Escherichia coli yjjA – Uncharacterized protein YjjA

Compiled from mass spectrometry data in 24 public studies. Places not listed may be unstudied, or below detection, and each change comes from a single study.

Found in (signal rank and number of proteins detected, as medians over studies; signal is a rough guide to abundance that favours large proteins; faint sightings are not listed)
* cultured cells (Escherichia coli with Escherichia virus T7) [rank 1100 of 2700 (1 study)]
* cultured cells [rank 1100 of 2100 (19 studies, middle half 910 to 1200)]
* biofilm [rank 1400 of 2400 (1 study)]

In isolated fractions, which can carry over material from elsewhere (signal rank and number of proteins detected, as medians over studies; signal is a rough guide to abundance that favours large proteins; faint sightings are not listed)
* cultured cells, extracellular vesicles [rank 140 of 580 (1 study)]

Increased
* 90 min outgrowth vs stationary phase (0 min) — Escherichia coli K-12 cells growing in LB — 3-fold (n=2)
* nitroxoline-resistant mutant M7 vs wild type — Escherichia coli ATCC 25922 grown to early stationary phase in Mueller-Hinton broth — 2.9-fold (n=4)
* tsp deletion vs wild type — Escherichia coli K-12 MG1655 cells in late stationary phase LB culture — 1.6-fold (n=3)

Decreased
* carbon starvation (4 h in M9 salts without carbon) vs exponential growth in LB — Escherichia coli K-12 cultures grown in LB — 4.2-fold (n=2)